Title: TG 4:0_16:0_16:0

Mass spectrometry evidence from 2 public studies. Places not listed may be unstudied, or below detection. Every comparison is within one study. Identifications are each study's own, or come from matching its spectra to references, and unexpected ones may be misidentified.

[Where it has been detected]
• skeletal muscle (Danio rerio); 1 study
• kidney (Rattus norvegicus); 1 study
• lung (Rattus norvegicus); 1 study